Bombesin receptor-activated protein C6orf89 (C6orf89) in Homo sapiens

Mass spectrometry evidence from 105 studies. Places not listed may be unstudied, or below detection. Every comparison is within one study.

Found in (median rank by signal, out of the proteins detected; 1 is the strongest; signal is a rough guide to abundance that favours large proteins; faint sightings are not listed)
* anus — no. 190 of 2600 (1 study)
* tonsil — no. 240 of 2200 (1 study)
* 2-cell embryo — no. 1600 of 6100 (1 study)
* sperm — no. 2500 of 5000 (3 studies, 2100 to 2700)
* K029A cells — no. 3000 of 6600 (1 study)
* BT-549 cells — no. 3100 of 7000 (1 study)
* HEK293T cells — no. 4100 of 9200 (2 studies, 3300 to 4900)
* OV231 cells — no. 3700 of 7200 (1 study)
* NCI-H660 cells — no. 4300 of 9500 (1 study)
* T47D cells — no. 3800 of 6900 (1 study)
* iPSC-derived dopaminergic neurons — no. 4300 of 8800 (1 study)
* granulosa cells — no. 3600 of 5700 (1 study)
* right atrium — no. 3500 of 5300 (1 study)
* pelvis bone marrow — no. 3500 of 5500 (1 study)
* foreskin fibroblasts — no. 4100 of 7200 (1 study)
* IMR-90 cells — no. 4200 of 7500 (1 study)
* N/TERT-1 keratinocytes — no. 4000 of 6900 (1 study)
* blastocyst — no. 3700 of 5800 (1 study)
* Huh7 cells — no. 4900 of 9800 (3 studies, 3200 to 6700)
* fibroblasts — no. 4400 of 7600 (1 study)
* HepG2 cells — no. 4600 of 8200 (1 study)
* left atrium — no. 3700 of 5300 (1 study)
* CD4+ T cells — no. 4500 of 7700 (1 study)
* RKO cells — no. 4400 of 7100 (2 studies, 3900 to 4800)
* SK-MEL-28 cells — no. 5400 of 11000 (1 study)
* 1321N1 cells — no. 5400 of 11000 (1 study)
* PC-3 cells — no. 4600 of 7700 (2 studies, 3400 to 5900)
* HCT116 cells — no. 5000 of 8700 (5 studies, 2900 to 5700)
* U2OS cells — no. 4800 of 7800 (6 studies, 3000 to 5300)
* embryoid bodies — no. 4700 of 7200 (1 study)
* A549 cells — no. 5100 of 8600 (2 studies, 5000 to 5300)
* LNCaP AI cells — no. 4500 of 6700 (1 study)
* proximal tubular epithelial cells — no. 4400 of 6400 (1 study)
* valve interstitial cells — no. 4800 of 7600 (1 study)
* PANC-1 cells — no. 5100 of 8400 (1 study)
* MCF7 cells — no. 4900 of 7800 (10 studies, middle half 3800 to 5300)
* Calu-3 cells — no. 4800 of 7400 (2 studies, 4700 to 5000)
* SH-SY5Y cells — no. 5200 of 8500 (2 studies, 5200 to 5300)
* MDA-MB-231 cells — no. 5200 of 8200 (2 studies, 4300 to 6000)
* SaOS-2 cells — no. 4800 of 7000 (1 study)
* SW1990 cells — no. 4800 of 7000 (1 study)
* HFFF-TERT fibroblasts (Homo sapiens with human cytomegalovirus) — no. 4900 of 7300 (1 study)
* cultured cancer cells — no. 5300 of 8300 (1 study)
* LNCaP cells — no. 5400 of 8800 (1 study)
* BE(2)-C cells — no. 5000 of 7400 (1 study)
* prostate cancer cells — no. 5700 of 9600 (1 study)
* HUVEC — no. 5100 of 7500 (2 studies, 4300 to 5800)
* K562 cells — no. 5100 of 7700 (3 studies, 4400 to 5300)
* induced pluripotent stem cells — no. 5000 of 7200 (1 study)
* OVCAR-3 cells — no. 5500 of 8700 (2 studies, 4300 to 6700)
* HT-29 cells — no. 5300 of 8000 (2 studies, 4700 to 5900)
* prefrontal cortex — no. 5500 of 8500 (1 study)
* embryonic stem cells — no. 5900 of 9200 (2 studies, 5700 to 6100)
* blood outgrowth endothelial cells — no. 5600 of 8300 (1 study)
* brain endothelial cells — no. 5700 of 8500 (1 study)
* A375 cells — no. 5700 of 8500 (2 studies, 5500 to 6000)
* MM.1S cells — no. 5700 of 8300 (1 study)
* lung endothelial cells — no. 5900 of 8500 (1 study)
* liver endothelial cells — no. 5900 of 8400 (1 study)
* MIA PaCa-2 cells — no. 6000 of 8600 (1 study)
* LS180 cells — no. 6800 of 11000 (1 study)
* MDA-MB-468 cells — no. 6900 of 11000 (1 study)
* iPSC-derived cardiomyocytes — no. 7000 of 11000 (1 study)

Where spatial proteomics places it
* endoplasmic reticulum (UniProt gives Golgi and midbody) — HEK293 cells, THP-1 cells
* endoplasmic reticulum, including peroxisome (UniProt gives Golgi and midbody) — NCI-H322 cells

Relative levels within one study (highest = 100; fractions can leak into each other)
* LCC2 cells 100, MCF7 cells 92, HCC1569 cells 86, BT-549 cells 75, down to HCC1187 cells 50
* HCC1419 cells 100, MCF7 cells 64, T47D cells 57, HCC38 cells 43, down to BT-20 cells 22
* BT-549 cells 100, HCC2157 cells 90, HCC1599 cells 74, HCC1937 cells 69, down to MDA-MB-468 cells 46

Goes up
* development group (neonates and infants) vs children and adults [brain microvessels isolated from post-mortem human cortex]: 1.8-fold (n=10)
* cortical organoids (IDMA medium) vs undifferentiated iPSCs [10-week cortical organoids differentiated from human induced pluripotent stem cells vs human induced pluripotent stem cells (UCLiOO017-A-1 line)]: quantified only in IDMA organoid (n=3)
* Torin plus ATR inhibitor vs Torin alone [cultured human cells (FamC set)]: 1.3-fold (n=4)
* chronic heat stress 39 °C for 4 days vs 37 °C, wild type [human HEK293T cells]: 1.6-fold (n=3)
* Torin2 (24 h) vs DMSO [human HMC3 microglial cells]: 1.5-fold (n=3)
* induced hepatocytes vs iPSCs, both control [induced hepatocytes differentiated from human iPSCs in culture vs human induced pluripotent stem cells]: 1.6-fold (n=5)
* day 1 vs day 0 of neuronal differentiation [H9 human embryonic stem cells differentiating into induced neurons by NGN2 induction]: 1.5-fold (n=2)
* day 2 vs day 0 of neuronal differentiation [H9 human embryonic stem cells differentiating into induced neurons by NGN2 induction]: 1.6-fold (n=2)
* day 4 vs day 0 of neuronal differentiation [H9 human embryonic stem cells differentiating into induced neurons by NGN2 induction]: 1.4-fold (n=2)
* day 6 vs day 0 of neuronal differentiation [H9 human embryonic stem cells differentiating into induced neurons by NGN2 induction]: 1.3-fold (n=2); this study has 3 more such comparisons
* day 7 of neuronal induction vs undifferentiated iPSCs [human iPSC-derived cells carrying doxycycline-inducible NGN2, cultured feeder-free]: 2-fold (n=3)
* day 14 of neuronal induction vs undifferentiated iPSCs [human iPSC-derived cells carrying doxycycline-inducible NGN2, cultured feeder-free]: 2.6-fold (n=3)
* day 17 of differentiation vs day 0 [human induced pluripotent stem cells differentiated into keratinocytes in culture]: quantified only in Day 17 (n=5)
* day 21 of neuronal differentiation vs undifferentiated iPSCs [human KOLF2.1J iPSCs differentiated into neurons in culture]: 7.1-fold (n=5)
* day 4 of differentiation vs day 0 iPSCs [human Ff-I01 iPSCs differentiated into hepatocyte-like cells in 2D culture]: 2.3-fold (n=2)
* day 7 of differentiation vs day 0 iPSCs [human Ff-I01 iPSCs differentiated into hepatocyte-like cells in 2D culture]: 3.3-fold (n=3)
* day 9 of differentiation vs day 0 iPSCs [human Ff-I01 iPSCs differentiated into hepatocyte-like cells in 2D culture]: 3.1-fold (n=3)
* day 11 of differentiation vs day 0 iPSCs [human Ff-I01 iPSCs differentiated into hepatocyte-like cells in 2D culture]: 4.7-fold (n=3); this study has 3 more such comparisons
* CL1-5 cell line vs CL1-0 cell line [membrane proteins from human lung adenocarcinoma cell lines]: 2.9-fold (n=3)
* tamoxifen-resistant (TAMR) vs parental, both serum-starved and unstimulated [human MCF7 breast cancer cells]: 1.8-fold (n=3)
* tamoxifen-resistant (TAMR) cells with 4-hydroxytamoxifen vs parental cells in normal medium [human MCF7 breast cancer cells]: 1.9-fold (n=3)
* hydroxychloroquine vs water control [human MIA PaCa-2 pancreatic cancer cells]: quantified only in HCQ (n=3)
* compound T (48 h) vs DMSO [human PC3 cells]: 2-fold (n=3)
* day 8 vs day 0 of neuronal induction, 2D culture [human ReNcell neural stem cells differentiated into neurons]: 1.7-fold (n=2)
* day 18 vs day 0 of neuronal induction, 2D culture [human ReNcell neural stem cells differentiated into neurons]: 1.5-fold (n=2)
* day 18 vs day 0 of neuronal induction, 3D culture [human ReNcell neural stem cells differentiated into neurons]: 1.3-fold (n=2)
* 10 µM TCBPA vs DMSO (4 days) [in vitro differentiated human SGBS adipocytes]: 1.7-fold (n=4)
* 10 µM TBBPA vs DMSO (8 days) [in vitro differentiated human SGBS adipocytes]: 1.7-fold (n=4)
* 10 µM TCBPA vs DMSO (8 days) [in vitro differentiated human SGBS adipocytes]: 1.7-fold (n=4)
* differentiated vs undifferentiated, wild type [human SH-SY5Y neuroblastoma cells]: quantified only in Diff WT (n=3)
* TBXT-inhibiting DARPin D4 vs control DARPin E3_5, both with non-targeting sgRNA [human UM-Chor1 chordoma cells expressing Cas9]: 2.1-fold (n=3)
* TBXT-inhibiting DARPin D4 vs control DARPin E3_5, both with IGFBP3 knockout [human UM-Chor1 chordoma cells expressing Cas9]: 1.7-fold (n=3)

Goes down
* 22Rv1 prostate cancer cells vs benign RWPE-1 cells, both in MEM [human 22Rv1 prostate cancer cells vs human RWPE-1 benign prostate epithelial cells]: 4.2-fold (n=3)
* 3D culture vs 2D adherent culture, control shGFP cells [human A673 Ewing sarcoma cells]: 1.3-fold (n=3)
* SARS-CoV-2 infection (24 h) vs mock [human Calu-3 cells]: 1.5-fold (n=3)
* gefitinib-resistant HCC827/GR vs parental HCC827 [human HCC827 lung adenocarcinoma cells]: quantified only in HCC827 parental (n=3)
* NDUFS2 knockout vs wild type [human HEK293T cells]: 1.6-fold (n=3)
* vaccinia virus 18 h vs 18 h mock [human HFFF-TERT fibroblasts]: 1.7-fold (n=3)
* passage 0 vs day 17 of differentiation [human induced pluripotent stem cells differentiated into keratinocytes in culture]: 1.6-fold (n=5)
* H1N1 (MOI 5, 48 h) vs mock infection [human iPSC-derived (KOLF2.1J) neurons differentiated for 21 days]: 1.7-fold (n=3)
* HSV-1 (MOI 1, 5 days) vs mock infection [human iPSC-derived (KOLF2.1J) neurons differentiated for 21 days]: 2.1-fold (n=3)
* IFN-γ (48 h) vs no IFN-γ, both with negative control siRNA [human NCI-H1944 lung adenocarcinoma cells]: 1.3-fold (n=3)
* PC3 prostate cancer cells vs benign RWPE-1 cells, both in MEM [human PC3 prostate cancer cells vs human RWPE-1 benign prostate epithelial cells]: 1.7-fold (n=3)
* β-boswellic acid (50 µM, 48 h) vs untreated [human PC-3 prostate cancer cells]: 2.1-fold (n=3)
* MVA infection with cytosine arabinoside (12 h) vs mock-infected (12 h) [PMA-differentiated human THP-1 macrophages]: 1.5-fold (n=2)
* temozolomide for 10 days vs untreated [human U251 glioblastoma cells under continuous temozolomide treatment]: 1.5-fold (n=5)

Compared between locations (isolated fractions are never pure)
* membrane/organelle fraction vs cytosol, resting cells [Homo sapiens CD4+ T cells]: 2-fold higher (n=3)
* nucleus vs cytosol [human neural stem cells]: 1.8-fold higher (n=4)

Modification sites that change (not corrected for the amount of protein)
* K113 acetylation (Q6UWU4): KANSL2 knockout vs wild type [human JJN3 multiple myeloma cells]: 2.7-fold lower (n=4)